== Proteins of the juvenile rhesus macaque uterus (rows 1–133 of 4810) ==

Whole uterus was taken from juvenile female rhesus macaques about three years old, before or around sexual maturity. The tissue was ground, lysed in urea, digested with trypsin and measured by data-independent acquisition mass spectrometry. The uterine wall is mostly smooth muscle (myometrium) with a connective-tissue-rich lining (endometrium).

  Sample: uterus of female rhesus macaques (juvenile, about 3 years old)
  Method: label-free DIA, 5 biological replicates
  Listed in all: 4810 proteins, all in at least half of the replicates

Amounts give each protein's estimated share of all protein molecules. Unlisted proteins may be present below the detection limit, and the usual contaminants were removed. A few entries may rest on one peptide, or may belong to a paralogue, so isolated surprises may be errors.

{"rank": 1, "id": "ACTB", "protein_id": "F6TIK4", "description": "Actin, cytoplasmic 1", "share (%)": 13, "found_in": "5/5"}
{"rank": 2, "id": "EGK_15803", "protein_id": "G7MT40", "description": "Albumin", "share (%)": 8.7, "found_in": "5/5"}
{"rank": 3, "id": "ACTA2", "protein_id": "F7HJJ8", "description": "Actin, cytoplasmic 1", "share (%)": 6.1, "found_in": "5/5"}
{"rank": 4, "id": "A0A1D5Q8M5", "protein_id": "A0A1D5Q8M5", "description": "", "share (%)": 3.5, "found_in": "5/5"}
{"rank": 5, "id": "HBB", "protein_id": "F7AV81", "description": "Hemoglobin subunit epsilon 1", "share (%)": 2.6, "found_in": "5/5"}
{"rank": 6, "id": "H9Z595", "protein_id": "H9Z595", "description": "", "share (%)": 2.1, "found_in": "5/5"}
{"rank": 7, "id": "H2BC10", "protein_id": "A0A1D5RH28", "description": "Histone H2B", "share (%)": 2, "found_in": "5/5"}
{"rank": 8, "id": "TAGLN", "protein_id": "F6WXC6", "description": "Transgelin", "share (%)": 1.9, "found_in": "5/5"}
{"rank": 9, "id": "A0A1D5R944", "protein_id": "A0A1D5R944", "description": "", "share (%)": 1.8, "found_in": "5/5"}
{"rank": 10, "id": "A0A1D5R3S0", "protein_id": "A0A1D5R3S0", "description": "", "share (%)": 1.7, "found_in": "5/5"}
{"rank": 11, "id": "LOC700393", "protein_id": "A0A1D5Q1A5", "description": "Actin, cytoplasmic 1", "share (%)": 1.5, "found_in": "5/5"}
{"rank": 12, "id": "DCN", "protein_id": "F6PRM5", "description": "Decorin", "share (%)": 1.1, "found_in": "5/5"}
{"rank": 13, "id": "GLNC1", "protein_id": "A0A1K0FU77", "description": "Globin C1", "share (%)": 1.1, "found_in": "5/5"}
{"rank": 14, "id": "COL1A2", "protein_id": "H9Z2D1", "description": "Collagen alpha-2(I) chain", "share (%)": 1.1, "found_in": "5/5"}
{"rank": 15, "id": "F6QR30", "protein_id": "F6QR30", "description": "", "share (%)": 0.96, "found_in": "5/5"}
{"rank": 16, "id": "COL6A2", "protein_id": "F6XD59", "description": "Collagen alpha-2(VI) chain", "share (%)": 0.93, "found_in": "5/5"}
{"rank": 17, "id": "DES", "protein_id": "F7ERR2", "description": "Desmin", "share (%)": 0.89, "found_in": "5/5"}
{"rank": 18, "id": "OGN", "protein_id": "F6TE11", "description": "Mimecan", "share (%)": 0.89, "found_in": "5/5"}
{"rank": 19, "id": "LUM", "protein_id": "F6PRP0", "description": "Lumican", "share (%)": 0.85, "found_in": "5/5"}
{"rank": 20, "id": "TPM1", "protein_id": "F7GV61", "description": "Tropomyosin 1", "share (%)": 0.79, "found_in": "5/5"}
{"rank": 21, "id": "VIM", "protein_id": "G7N1N6", "description": "Vimentin", "share (%)": 0.77, "found_in": "5/5"}
{"rank": 22, "id": "CNN1", "protein_id": "G7NL83", "description": "Calponin", "share (%)": 0.73, "found_in": "5/5"}
{"rank": 23, "id": "TPM2", "protein_id": "F7GSX6", "description": "Tropomyosin 2", "share (%)": 0.68, "found_in": "5/5"}
{"rank": 24, "id": "FLNA", "protein_id": "I2CYJ1", "description": "Filamin-A isoform 1", "share (%)": 0.67, "found_in": "5/5"}
{"rank": 25, "id": "F6RL33", "protein_id": "F6RL33", "description": "Ig-like domain-containing protein", "share (%)": 0.66, "found_in": "5/5"}
{"rank": 26, "id": "HIST1H1C", "protein_id": "H9FDB2", "description": "Histone H1.2", "share (%)": 0.64, "found_in": "5/5"}
{"rank": 27, "id": "EGK_04613", "protein_id": "G7N8H3", "description": "Collagen alpha-1(III) chain", "share (%)": 0.64, "found_in": "5/5"}
{"rank": 28, "id": "F7B2C6", "protein_id": "F7B2C6", "description": "", "share (%)": 0.63, "found_in": "5/5"}
{"rank": 29, "id": "EGK_13158", "protein_id": "G7MMF4", "description": "Collagen alpha-1(VI) chain", "share (%)": 0.59, "found_in": "5/5"}
{"rank": 30, "id": "COL6A3", "protein_id": "F7AG99", "description": "Collagen alpha-3(VI) chain", "share (%)": 0.59, "found_in": "5/5"}
{"rank": 31, "id": "PFN1", "protein_id": "F7H2A5", "description": "Profilin", "share (%)": 0.49, "found_in": "5/5"}
{"rank": 32, "id": "GAPDH", "protein_id": "I2CWU4", "description": "Glyceraldehyde-3-phosphate dehydrogenase", "share (%)": 0.45, "found_in": "5/5"}
{"rank": 33, "id": "A0A1D5R3A7", "protein_id": "A0A1D5R3A7", "description": "", "share (%)": 0.44, "found_in": "5/5"}
{"rank": 34, "id": "PRELP", "protein_id": "F7FA61", "description": "Prolargin", "share (%)": 0.38, "found_in": "5/5"}
{"rank": 35, "id": "A0A1D5QQZ2", "protein_id": "A0A1D5QQZ2", "description": "", "share (%)": 0.37, "found_in": "5/5"}
{"rank": 36, "id": "MYH11", "protein_id": "A0A1D5R6W0", "description": "Myosin-11", "share (%)": 0.37, "found_in": "5/5"}
{"rank": 37, "id": "A0A1D5QP80", "protein_id": "A0A1D5QP80", "description": "", "share (%)": 0.37, "found_in": "5/5"}
{"rank": 38, "id": "HSPB1", "protein_id": "F6XTF7", "description": "Heat shock protein beta-1", "share (%)": 0.34, "found_in": "5/5"}
{"rank": 39, "id": "EEF1A1", "protein_id": "F7AW94", "description": "Elongation factor 1-alpha", "share (%)": 0.33, "found_in": "5/5"}
{"rank": 40, "id": "TF", "protein_id": "F7DHR8", "description": "Serotransferrin", "share (%)": 0.33, "found_in": "5/5"}
{"rank": 41, "id": "F7HQD3", "protein_id": "F7HQD3", "description": "", "share (%)": 0.3, "found_in": "5/5"}
{"rank": 42, "id": "TPI1", "protein_id": "H9ZD06", "description": "Triosephosphate isomerase", "share (%)": 0.25, "found_in": "5/5"}
{"rank": 43, "id": "EGK_06583", "protein_id": "G7NE40", "description": "Hemoglobin epsilon chain", "share (%)": 0.25, "found_in": "5/5"}
{"rank": 44, "id": "F6W0E5", "protein_id": "F6W0E5", "description": "", "share (%)": 0.24, "found_in": "5/5"}
{"rank": 45, "id": "ANXA5", "protein_id": "A0A1D5Q264", "description": "Annexin", "share (%)": 0.24, "found_in": "5/5"}
{"rank": 46, "id": "AHNAK", "protein_id": "F6S2X3", "description": "AHNAK nucleoprotein", "share (%)": 0.23, "found_in": "5/5"}
{"rank": 47, "id": "EGK_01542", "protein_id": "G7MEA5", "description": "Heat shock 70 kDa protein 6", "share (%)": 0.23, "found_in": "5/5"}
{"rank": 48, "id": "F6QVS5", "protein_id": "F6QVS5", "description": "", "share (%)": 0.21, "found_in": "5/5"}
{"rank": 49, "id": "F7B0T9", "protein_id": "F7B0T9", "description": "", "share (%)": 0.2, "found_in": "5/5"}
{"rank": 50, "id": "A0A1D5QYU3", "protein_id": "A0A1D5QYU3", "description": "", "share (%)": 0.2, "found_in": "5/5"}
{"rank": 51, "id": "APOA1", "protein_id": "F7FQM7", "description": "Apolipoprotein A-I", "share (%)": 0.2, "found_in": "5/5"}
{"rank": 52, "id": "GSTP1", "protein_id": "H9Z845", "description": "Glutathione S-transferase", "share (%)": 0.19, "found_in": "5/5"}
{"rank": 53, "id": "EGK_14156", "protein_id": "G7MMF1", "description": "Caldesmon", "share (%)": 0.19, "found_in": "5/5"}
{"rank": 54, "id": "HSPA8", "protein_id": "F6RLH5", "description": "Heat shock cognate 71 kDa protein", "share (%)": 0.19, "found_in": "5/5"}
{"rank": 55, "id": "TRIMCyp", "protein_id": "G9MAP5", "description": "Peptidyl-prolyl cis-trans isomerase A", "share (%)": 0.18, "found_in": "5/5"}
{"rank": 56, "id": "SERPINA1", "protein_id": "F6SEN6", "description": "Alpha-1-antitrypsin", "share (%)": 0.18, "found_in": "5/5"}
{"rank": 57, "id": "A0A1D5R9W7", "protein_id": "A0A1D5R9W7", "description": "", "share (%)": 0.18, "found_in": "5/5"}
{"rank": 58, "id": "PEBP1", "protein_id": "F5CI18", "description": "Phosphatidylethanolamine-binding protein 1", "share (%)": 0.18, "found_in": "5/5"}
{"rank": 59, "id": "GSTM2", "protein_id": "A0A023JBX5", "description": "Glutathione S-transferase", "share (%)": 0.17, "found_in": "5/5"}
{"rank": 60, "id": "SOD1", "protein_id": "H9FMP4", "description": "Superoxide dismutase [Cu-Zn]", "share (%)": 0.17, "found_in": "5/5"}
{"rank": 61, "id": "MYLK", "protein_id": "F6VWK0", "description": "Myosin light chain kinase, smooth muscle", "share (%)": 0.17, "found_in": "5/5"}
{"rank": 62, "id": "A0A1D5RGV8", "protein_id": "A0A1D5RGV8", "description": "", "share (%)": 0.17, "found_in": "5/5"}
{"rank": 63, "id": "MYL9", "protein_id": "G7N4X7", "description": "Myosin light chain 9", "share (%)": 0.17, "found_in": "5/5"}
{"rank": 64, "id": "TPM3", "protein_id": "F7GS35", "description": "Tropomyosin 3", "share (%)": 0.16, "found_in": "5/5"}
{"rank": 65, "id": "A0A1D5Q9B4", "protein_id": "A0A1D5Q9B4", "description": "", "share (%)": 0.16, "found_in": "5/5"}
{"rank": 66, "id": "HSPA1B", "protein_id": "G7MRK7", "description": "Heat shock 70 kDa protein 1A/1B", "share (%)": 0.16, "found_in": "5/5"}
{"rank": 67, "id": "VCL", "protein_id": "F7F2A5", "description": "Vinculin", "share (%)": 0.15, "found_in": "5/5"}
{"rank": 68, "id": "PKM2", "protein_id": "I0FSN6", "description": "Pyruvate kinase", "share (%)": 0.15, "found_in": "5/5"}
{"rank": 69, "id": "TGFBI", "protein_id": "F6YTU1", "description": "Transforming growth factor-beta-induced protein ig-h3", "share (%)": 0.15, "found_in": "5/5"}
{"rank": 70, "id": "ALDH1A1", "protein_id": "F6YY71", "description": "aldehyde dehydrogenase (NAD(+))", "share (%)": 0.14, "found_in": "5/5"}
{"rank": 71, "id": "CFL1", "protein_id": "A0A1D5QNJ4", "description": "Cofilin 1", "share (%)": 0.14, "found_in": "5/5"}
{"rank": 72, "id": "HSP90AB1", "protein_id": "F7GST0", "description": "Heat shock protein 90 alpha family class B member 1", "share (%)": 0.14, "found_in": "5/5"}
{"rank": 73, "id": "DPT", "protein_id": "G7MF99", "description": "Dermatopontin", "share (%)": 0.14, "found_in": "5/5"}
{"rank": 74, "id": "PRDX2", "protein_id": "G7NLB5", "description": "Peroxiredoxin-2", "share (%)": 0.13, "found_in": "5/5"}
{"rank": 75, "id": "ENO1", "protein_id": "I0FL72", "description": "phosphopyruvate hydratase", "share (%)": 0.13, "found_in": "5/5"}
{"rank": 76, "id": "ATP5F1A", "protein_id": "A0A1D5QD91", "description": "ATP synthase subunit alpha", "share (%)": 0.13, "found_in": "5/5"}
{"rank": 77, "id": "PTMS", "protein_id": "A0A1D5R9J3", "description": "Parathymosin", "share (%)": 0.13, "found_in": "5/5"}
{"rank": 78, "id": "EGK_02692", "protein_id": "G7N310", "description": "Actin-depolymerizing factor", "share (%)": 0.13, "found_in": "5/5"}
{"rank": 79, "id": "ACTN1", "protein_id": "H9YUP4", "description": "F-actin cross-linking protein", "share (%)": 0.12, "found_in": "5/5"}
{"rank": 80, "id": "EGK_13841", "protein_id": "G7MLM6", "description": "Heterogeneous nuclear ribonucleoproteins A2/B1", "share (%)": 0.12, "found_in": "5/5"}
{"rank": 81, "id": "A0A1D5QAJ7", "protein_id": "A0A1D5QAJ7", "description": "", "share (%)": 0.12, "found_in": "5/5"}
{"rank": 82, "id": "A0A1D5Q4D3", "protein_id": "A0A1D5Q4D3", "description": "", "share (%)": 0.12, "found_in": "5/5"}
{"rank": 83, "id": "HNRNPC", "protein_id": "H9FTS3", "description": "Heterogeneous nuclear ribonucleoproteins C1/C2 isoform b", "share (%)": 0.12, "found_in": "5/5"}
{"rank": 84, "id": "MYL12A", "protein_id": "F6RFU8", "description": "Myosin light chain 12B", "share (%)": 0.12, "found_in": "5/5"}
{"rank": 85, "id": "MYH14", "protein_id": "F7BS31", "description": "Myosin heavy chain 14", "share (%)": 0.12, "found_in": "5/5"}
{"rank": 86, "id": "F7H4H9", "protein_id": "F7H4H9", "description": "", "share (%)": 0.12, "found_in": "5/5"}
{"rank": 87, "id": "ATP5F1B", "protein_id": "F6SIE0", "description": "ATP synthase subunit beta", "share (%)": 0.12, "found_in": "5/5"}
{"rank": 88, "id": "KRT8", "protein_id": "F6U9A3", "description": "Keratin, type II cytoskeletal 8", "share (%)": 0.12, "found_in": "5/5"}
{"rank": 89, "id": "GSN", "protein_id": "F7HP21", "description": "Gelsolin", "share (%)": 0.11, "found_in": "5/5"}
{"rank": 90, "id": "EGK_04990", "protein_id": "G7N9D7", "description": "Protein phosphatase 1 regulatory subunit 7", "share (%)": 0.11, "found_in": "5/5"}
{"rank": 91, "id": "PRDX1", "protein_id": "G7MGP8", "description": "Peroxiredoxin-1", "share (%)": 0.11, "found_in": "5/5"}
{"rank": 92, "id": "ACAP1", "protein_id": "F7HLN4", "description": "Arf-GAP with coiled-coil, ANK repeat and PH domain-containing protein", "share (%)": 0.11, "found_in": "5/5"}
{"rank": 93, "id": "PTRF", "protein_id": "H9Z7Y0", "description": "Polymerase I and transcript release factor", "share (%)": 0.11, "found_in": "5/5"}
{"rank": 94, "id": "A0A1D5Q361", "protein_id": "A0A1D5Q361", "description": "", "share (%)": 0.1, "found_in": "5/5"}
{"rank": 95, "id": "LOC714001", "protein_id": "F6TWY4", "description": "Histone H2B", "share (%)": 0.1, "found_in": "5/5"}
{"rank": 96, "id": "EGK_14701", "protein_id": "G7MRH9", "description": "RNA helicase", "share (%)": 0.1, "found_in": "5/5"}
{"rank": 97, "id": "F7HCD8", "protein_id": "F7HCD8", "description": "", "share (%)": 0.1, "found_in": "5/5"}
{"rank": 98, "id": "AHCY", "protein_id": "H9ES33", "description": "Adenosylhomocysteinase", "share (%)": 0.1, "found_in": "5/5"}
{"rank": 99, "id": "CKB", "protein_id": "A0A1D5RHN0", "description": "Creatine kinase B-type", "share (%)": 0.1, "found_in": "5/5"}
{"rank": 100, "id": "AADAC", "protein_id": "F7G6L8", "description": "Arylacetamide deacetylase", "share (%)": 0.099, "found_in": "5/5"}
{"rank": 101, "id": "GSTM1", "protein_id": "I2CUM7", "description": "Glutathione S-transferase", "share (%)": 0.095, "found_in": "5/5"}
{"rank": 102, "id": "MDH2", "protein_id": "G7MNY8", "description": "Malate dehydrogenase", "share (%)": 0.094, "found_in": "5/5"}
{"rank": 103, "id": "HNRNPK", "protein_id": "F6VJH6", "description": "Heterogeneous nuclear ribonucleoprotein K", "share (%)": 0.094, "found_in": "5/5"}
{"rank": 104, "id": "F7HJ40", "protein_id": "F7HJ40", "description": "", "share (%)": 0.092, "found_in": "5/5"}
{"rank": 105, "id": "LOC114672301", "protein_id": "H9H5Q4", "description": "ETS domain-containing protein Elk-1", "share (%)": 0.092, "found_in": "5/5"}
{"rank": 106, "id": "A0A1D5RFB1", "protein_id": "A0A1D5RFB1", "description": "", "share (%)": 0.09, "found_in": "5/5"}
{"rank": 107, "id": "EHD2", "protein_id": "G7NNN2", "description": "EH domain containing 2", "share (%)": 0.09, "found_in": "5/5"}
{"rank": 108, "id": "PLXNA2", "protein_id": "F6RXZ3", "description": "Plexin-A2", "share (%)": 0.088, "found_in": "5/5"}
{"rank": 109, "id": "F7D7L3", "protein_id": "F7D7L3", "description": "Ig-like domain-containing protein", "share (%)": 0.088, "found_in": "5/5"}
{"rank": 110, "id": "BGN", "protein_id": "F7ESZ3", "description": "Biglycan", "share (%)": 0.088, "found_in": "5/5"}
{"rank": 111, "id": "LMNB2", "protein_id": "F6R7X5", "description": "Lamin-B2", "share (%)": 0.086, "found_in": "5/5"}
{"rank": 112, "id": "F7G304", "protein_id": "F7G304", "description": "", "share (%)": 0.083, "found_in": "5/5"}
{"rank": 113, "id": "SELENBP1", "protein_id": "H9FCH1", "description": "Methanethiol oxidase", "share (%)": 0.083, "found_in": "5/5"}
{"rank": 114, "id": "LOC114677048", "protein_id": "F6X1R9", "description": "trypsin", "share (%)": 0.082, "found_in": "3/5"}
{"rank": 115, "id": "F6SYJ3", "protein_id": "F6SYJ3", "description": "", "share (%)": 0.082, "found_in": "5/5"}
{"rank": 116, "id": "TUBB2B", "protein_id": "I0FPV7", "description": "Tubulin beta chain", "share (%)": 0.081, "found_in": "5/5"}
{"rank": 117, "id": "ANXA6", "protein_id": "H9ESF6", "description": "Annexin", "share (%)": 0.08, "found_in": "5/5"}
{"rank": 118, "id": "FMOD", "protein_id": "F7FA56", "description": "Fibromodulin", "share (%)": 0.079, "found_in": "5/5"}
{"rank": 119, "id": "F7EZT6", "protein_id": "F7EZT6", "description": "", "share (%)": 0.078, "found_in": "5/5"}
{"rank": 120, "id": "COL4A2", "protein_id": "F6X897", "description": "Collagen type IV alpha 2 chain", "share (%)": 0.076, "found_in": "5/5"}
{"rank": 121, "id": "FHL1", "protein_id": "A0A1D5QTS1", "description": "Four and a half LIM domains protein 1", "share (%)": 0.076, "found_in": "5/5"}
{"rank": 122, "id": "F6SAK8", "protein_id": "F6SAK8", "description": "", "share (%)": 0.076, "found_in": "5/5"}
{"rank": 123, "id": "FBLN5", "protein_id": "A0A1D5RJX9", "description": "Fibulin-5", "share (%)": 0.075, "found_in": "5/5"}
{"rank": 124, "id": "F7AP85", "protein_id": "F7AP85", "description": "", "share (%)": 0.075, "found_in": "5/5"}
{"rank": 125, "id": "GNB2", "protein_id": "H9FT58", "description": "Guanine nucleotide-binding protein G(I)/G(S)/G(T) subunit beta-2", "share (%)": 0.074, "found_in": "5/5"}
{"rank": 126, "id": "H2AZ1", "protein_id": "F7GXJ5", "description": "Histone H2A", "share (%)": 0.073, "found_in": "5/5"}
{"rank": 127, "id": "EGK_12957", "protein_id": "G7NQN4", "description": "Peptidase S1 domain-containing protein", "share (%)": 0.073, "found_in": "5/5"}
{"rank": 128, "id": "PDIA3", "protein_id": "F6W4X0", "description": "Protein disulfide-isomerase", "share (%)": 0.073, "found_in": "5/5"}
{"rank": 129, "id": "S100A10", "protein_id": "G7MDL9", "description": "Protein S100-A10", "share (%)": 0.072, "found_in": "5/5"}
{"rank": 130, "id": "A0A1D5QDB6", "protein_id": "A0A1D5QDB6", "description": "", "share (%)": 0.071, "found_in": "5/5"}
{"rank": 131, "id": "EGK_04932", "protein_id": "G7N991", "description": "Collagen alpha-3(VI) chain", "share (%)": 0.071, "found_in": "5/5"}
{"rank": 132, "id": "FLNC", "protein_id": "A0A1D5QPK8", "description": "Filamin C", "share (%)": 0.071, "found_in": "5/5"}
{"rank": 133, "id": "DIS3L2", "protein_id": "F6U7D2", "description": "DIS3-like exonuclease 2", "share (%)": 0.071, "found_in": "5/5"}

Smooth-muscle proteins rank high (smooth-muscle actin, transgelin, desmin, calponin, myosin-11, tropomyosins), alongside extracellular matrix proteins such as decorin, lumican, mimecan, prolargin and collagens I, III and VI. Albumin, hemoglobin, serotransferrin and immunoglobulin chains come from blood held in the tissue.